Title: Gallus gallus 26S proteasome regulatory subunit 10B (NP_001006494.1)

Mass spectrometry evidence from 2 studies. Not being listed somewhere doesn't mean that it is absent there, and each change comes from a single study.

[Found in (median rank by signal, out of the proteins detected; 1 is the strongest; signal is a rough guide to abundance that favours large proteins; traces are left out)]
- DF-1 cells [#430 of 2800 (1 study)]
- DF-1 cells (Gallus gallus with Infectious bursal disease virus) [#520 of 2900 (1 study)]
- upper beak epithelium [#390 of 1500 (1 study)]
- egg tooth [#520 of 1400 (1 study)]